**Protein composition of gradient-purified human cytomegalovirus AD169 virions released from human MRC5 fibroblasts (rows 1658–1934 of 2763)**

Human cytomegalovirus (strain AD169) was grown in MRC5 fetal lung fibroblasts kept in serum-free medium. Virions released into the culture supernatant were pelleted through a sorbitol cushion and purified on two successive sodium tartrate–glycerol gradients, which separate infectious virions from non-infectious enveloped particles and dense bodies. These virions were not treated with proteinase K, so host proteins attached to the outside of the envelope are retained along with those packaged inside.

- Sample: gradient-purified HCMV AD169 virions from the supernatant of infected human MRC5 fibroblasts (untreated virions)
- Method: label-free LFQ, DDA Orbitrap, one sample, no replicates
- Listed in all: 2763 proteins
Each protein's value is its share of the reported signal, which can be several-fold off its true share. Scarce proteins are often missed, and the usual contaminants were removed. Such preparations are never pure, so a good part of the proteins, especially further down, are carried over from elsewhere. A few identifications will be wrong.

C17orf75 [Q9HAS0]: 20 ppm; FAM3C [Q92520]: 20 ppm; HSPA4L [O95757]: 20 ppm; AGPAT1 [Q99943]: 20 ppm; FAM234A [Q9H0X4]: 20 ppm; DIP2B [Q9P265]: 20 ppm; SEC62 [Q99442]: 20 ppm; PLPP3 [O14495]: 19 ppm; WASF2 [Q9Y6W5]: 19 ppm; MYO1E [Q12965]: 19 ppm; USP35 [Q9P2H5]: 19 ppm; DDX5 [P17844]: 19 ppm; FBLN2 [P98095]: 19 ppm; MRPL21 [Q7Z2W9]: 19 ppm; PFDN2 [Q9UHV9]: 19 ppm; COX6B1 [P14854]: 19 ppm; CLPP [Q16740]: 19 ppm; RPL38 [P63173]: 19 ppm; PLOD3 [O60568]: 19 ppm.
DNASE1L1 [P49184]: 19 ppm; POLR2H [P52434]: 19 ppm; NTPCR [Q9BSD7]: 19 ppm; TBCB [Q99426]: 19 ppm; IPO4 [Q8TEX9]: 19 ppm; GTPBP1 [O00178]: 19 ppm; FAT1 [Q14517]: 19 ppm; GOLT1B [Q9Y3E0]: 19 ppm; ERAP1 [Q9NZ08]: 19 ppm; RAB12 [Q6IQ22]: 19 ppm; SORD [Q00796]: 19 ppm; PRKACA [P17612]: 19 ppm; SNX21 [Q969T3]: 19 ppm; DDX19B [Q9UMR2]: 19 ppm; AKT2 [P31751]: 19 ppm; AK2 [P54819]: 19 ppm; PODN [Q7Z5L7]: 19 ppm; NDUFB11 [Q9NX14]: 19 ppm; ABCF2 [Q9UG63]: 19 ppm.
SEPTIN5 [Q99719]: 19 ppm; SMS [P52788]: 19 ppm; TNS1 [Q9HBL0]: 19 ppm; RAB4B [P61018]: 19 ppm; CNN1 [P51911]: 19 ppm; ITPR3 [Q14573]: 19 ppm; LRRC57 [Q8N9N7]: 19 ppm; ANKRD13A [Q8IZ07]: 19 ppm; PPP5C [P53041]: 18 ppm; RBX1 [P62877]: 18 ppm; NT5C [Q8TCD5]: 18 ppm; OCIAD1 [Q9NX40]: 18 ppm; DCTN3 [O75935]: 18 ppm; FBN2 [P35556]: 18 ppm; CAAP1 [Q9H8G2]: 18 ppm; GFM1 [Q96RP9]: 18 ppm; EFL1 [Q7Z2Z2]: 18 ppm; MBLAC2 [Q68D91]: 18 ppm; DERA [Q9Y315]: 18 ppm.
DCTN2 [Q13561]: 18 ppm; SORBS3 [O60504]: 18 ppm; LAMTOR1 [Q6IAA8]: 18 ppm; PRRC1 [Q96M27]: 18 ppm; SNX4 [O95219]: 18 ppm; MRPL4 [Q9BYD3]: 18 ppm; STK39 [Q9UEW8]: 18 ppm; TRIP12 [Q14669]: 18 ppm; LACTB [P83111]: 18 ppm; RELA [Q04206]: 18 ppm; AGPS [O00116]: 18 ppm; IDH3G [P51553]: 18 ppm; CHMP6 [Q96FZ7]: 18 ppm; PIGS [Q96S52]: 18 ppm; NPEPL1 [Q8NDH3]: 18 ppm; FAS [P25445]: 18 ppm; CTSK [P43235]: 18 ppm; UBE3C [Q15386]: 18 ppm; NUBP2 [Q9Y5Y2]: 18 ppm.
XRCC5 [P13010]: 18 ppm; VPS35L [Q7Z3J2]: 18 ppm; RAPH1 [Q70E73]: 18 ppm; HSD17B2 [P37059]: 18 ppm; PPIL1 [Q9Y3C6]: 18 ppm; RAB11FIP5 [Q9BXF6]: 18 ppm; PCBD1 [P61457]: 17 ppm; CDC37 [Q16543]: 17 ppm; NPC1 [O15118]: 17 ppm; C6orf120 [Q7Z4R8]: 17 ppm; DDT [P30046]: 17 ppm; MT-ND4 [P03905]: 17 ppm; G3BP1 [Q13283]: 17 ppm; DHRS7B [Q6IAN0]: 17 ppm; LAMB1 [P07942]: 17 ppm; GAPVD1 [Q14C86]: 17 ppm; NRAS [P01111]: 17 ppm; PMPCB [O75439]: 17 ppm; METAP2 [P50579]: 17 ppm.
TMEM192 [Q8IY95]: 17 ppm; CZIB [Q9NWV4]: 17 ppm; VMP1 [Q96GC9]: 17 ppm; OPA1 [O60313]: 17 ppm; ATL1 [Q8WXF7]: 17 ppm; SLC8A1 [P32418]: 17 ppm; FXR2 [P51116]: 17 ppm; DIAPH1 [O60610]: 17 ppm; FARSA [Q9Y285]: 17 ppm; TGFB1I1 [O43294]: 17 ppm; PFAS [O15067]: 17 ppm; SKP1 [P63208]: 17 ppm; ADA [P00813]: 17 ppm; TUBGCP2 [Q9BSJ2]: 17 ppm; PPP4R1 [Q8TF05]: 17 ppm; IDI1 [Q13907]: 17 ppm; USP7 [Q93009]: 17 ppm; CDKN2A [P42771]: 17 ppm; CHMP4B [Q9H444]: 17 ppm.
TNFRSF10B [O14763]: 17 ppm; HMOX2 [P30519]: 17 ppm; MCAM [P43121]: 17 ppm; AFG3L2 [Q9Y4W6]: 17 ppm; NDUFB6 [O95139]: 17 ppm; PKD2 [Q13563]: 16 ppm; EMC3 [Q9P0I2]: 16 ppm; SLC1A4 [P43007]: 16 ppm; KYAT3 [Q6YP21]: 16 ppm; UBA5 [Q9GZZ9]: 16 ppm; ELAVL1 [Q15717]: 16 ppm; ERG28 [Q9UKR5]: 16 ppm; RPL36 [Q9Y3U8]: 16 ppm; ERAP2 [Q6P179]: 16 ppm; PDE5A [O76074]: 16 ppm; IRGQ [Q8WZA9]: 16 ppm; UAP1 [Q16222]: 16 ppm; EHBP1 [Q8NDI1]: 16 ppm; AP1S1 [P61966]: 16 ppm.
HS1BP3 [Q53T59]: 16 ppm; PPP2R5C [Q13362]: 16 ppm; TLN2 [Q9Y4G6]: 16 ppm; XPOT [O43592]: 16 ppm; U2AF2 [P26368]: 16 ppm; IGFBP3 [P17936]: 16 ppm; TKFC [Q3LXA3]: 16 ppm; MAP4K4 [O95819]: 16 ppm; RHBDF1 [Q96CC6]: 16 ppm; UBA2 [Q9UBT2]: 16 ppm; TMEM165 [Q9HC07]: 16 ppm; CUL1 [Q13616]: 16 ppm; MAP4 [P27816]: 16 ppm; NBAS [A2RRP1]: 16 ppm; NEXN [Q0ZGT2]: 16 ppm; LNPEP [Q9UIQ6]: 16 ppm; HNRNPUL1 [Q9BUJ2]: 16 ppm; MTDH [Q86UE4]: 16 ppm; AP3S1 [Q92572]: 16 ppm.
GOLGA7 [Q7Z5G4]: 16 ppm; P3H4 [Q92791]: 16 ppm; LOX [P28300]: 16 ppm; KIRREL1 [Q96J84]: 16 ppm; NDUFB4 [O95168]: 16 ppm; PGP [A6NDG6]: 16 ppm; SNX5 [Q9Y5X3]: 16 ppm; PSMG1 [O95456]: 15 ppm; TOR4A [Q9NXH8]: 15 ppm; CAMK2G [Q13555]: 15 ppm; CDK1 [P06493]: 15 ppm; APOOL [Q6UXV4]: 15 ppm; U2AF1 [Q01081]: 15 ppm; NDUFA12 [Q9UI09]: 15 ppm; SGTA [O43765]: 15 ppm; WASHC2C [Q9Y4E1]: 15 ppm; GLRX5 [Q86SX6]: 15 ppm; TOLLIP [Q9H0E2]: 15 ppm; PANK4 [Q9NVE7]: 15 ppm.
PPIF [P30405]: 15 ppm; KDELR1 [P24390]: 15 ppm; H6PD [O95479]: 15 ppm; PTK2 [Q05397]: 15 ppm; CPNE2 [Q96FN4]: 15 ppm; PPP6C [O00743]: 15 ppm; MMUT [P22033]: 15 ppm; CPT1A [P50416]: 15 ppm; LMNB1 [P20700]: 15 ppm; LSM12 [Q3MHD2]: 15 ppm; WDR77 [Q9BQA1]: 15 ppm; CEMIP2 [Q9UHN6]: 15 ppm; DDX39A [O00148]: 15 ppm; PPP2R5D [Q14738]: 15 ppm; TSFM [P43897]: 15 ppm; NUDC [Q9Y266]: 15 ppm; TRIM28 [Q13263]: 15 ppm; ACBD3 [Q9H3P7]: 15 ppm; C11orf54 [Q9H0W9]: 15 ppm.
FAH [P16930]: 15 ppm; CRLF3 [Q8IUI8]: 15 ppm; NPC2 [P61916]: 15 ppm; COASY [Q13057]: 14 ppm; ACY1 [Q03154]: 14 ppm; PLAA [Q9Y263]: 14 ppm; CHMP1A [Q9HD42]: 14 ppm; PYCARD [Q9ULZ3]: 14 ppm; LPAR1 [Q92633]: 14 ppm; TNFRSF11B [O00300]: 14 ppm; ERH [P84090]: 14 ppm; DCAF7 [P61962]: 14 ppm; PIGU [Q9H490]: 14 ppm; DNM1 [Q05193]: 14 ppm; STAT6 [P42226]: 14 ppm; UBE2K [P61086]: 14 ppm; RAB31 [Q13636]: 14 ppm; VPS33B [Q9H267]: 14 ppm; TRADD [Q15628]: 14 ppm.
NDUFA11 [Q86Y39]: 14 ppm; MXRA5 [Q9NR99]: 14 ppm; MARCKSL1 [P49006]: 14 ppm; ITPA [Q9BY32]: 14 ppm; SCIN [Q9Y6U3]: 14 ppm; VPS13C [Q709C8]: 14 ppm; FOCAD [Q5VW36]: 14 ppm; RPL35 [P42766]: 14 ppm; DNAJC11 [Q9NVH1]: 14 ppm; LIMS1 [P48059]: 14 ppm; KDSR [Q06136]: 14 ppm; ACTL6A [O96019]: 14 ppm; PNPT1 [Q8TCS8]: 14 ppm; ZC3HAV1 [Q7Z2W4]: 14 ppm; PPP1R12A [O14974]: 14 ppm; PVR [P15151]: 14 ppm; GIPC1 [O14908]: 14 ppm; ASL [P04424]: 14 ppm; DNAJC10 [Q8IXB1]: 14 ppm.
SUMF1 [Q8NBK3]: 14 ppm; DCTN5 [Q9BTE1]: 14 ppm; LRRC40 [Q9H9A6]: 14 ppm; LSM8 [O95777]: 14 ppm; GMDS [O60547]: 14 ppm; MPI [P34949]: 14 ppm; NOTCH2 [Q04721]: 14 ppm; GALNS [P34059]: 14 ppm; MAPK14 [Q16539]: 14 ppm; TRPV2 [Q9Y5S1]: 13 ppm; LAMC1 [P11047]: 13 ppm; SRPX [P78539]: 13 ppm; EIF2B1 [Q14232]: 13 ppm; HYCC1 [Q9BYI3]: 13 ppm; NAT1 [P18440]: 13 ppm; UBE2I [P63279]: 13 ppm; PIP5K1C [O60331]: 13 ppm; HINT2 [Q9BX68]: 13 ppm; TMEM263 [Q8WUH6]: 13 ppm.
TIMM13 [Q9Y5L4]: 13 ppm; EPS15 [P42566]: 13 ppm; ZW10 [O43264]: 13 ppm; FAM120A [Q9NZB2]: 13 ppm; MAGT1 [Q9H0U3]: 13 ppm; DST [Q03001]: 13 ppm; PTGS1 [P23219]: 13 ppm; ABHD10 [Q9NUJ1]: 13 ppm; FZD7 [O75084]: 13 ppm; NFKB2 [Q00653]: 13 ppm; SLC7A1 [P30825]: 13 ppm; ECI1 [P42126]: 13 ppm; NDUFB3 [O43676]: 13 ppm; AMPD2 [Q01433]: 13 ppm; POFUT1 [Q9H488]: 13 ppm; USP15 [Q9Y4E8]: 13 ppm; PELP1 [Q8IZL8]: 13 ppm; ITGB3 [P05106]: 13 ppm; ARSA [P15289]: 13 ppm.
DHX36 [Q9H2U1]: 13 ppm; RAB2B [Q8WUD1]: 13 ppm; EIF4E [P06730]: 13 ppm; DAB2 [P98082]: 13 ppm; PACSIN2 [Q9UNF0]: 13 ppm; ANGPTL2 [Q9UKU9]: 13 ppm; PAPSS2 [O95340]: 13 ppm; GGT5 [P36269]: 13 ppm; STK3 [Q13188]: 13 ppm; DNAJA3 [Q96EY1]: 13 ppm; CTBP1 [Q13363]: 13 ppm.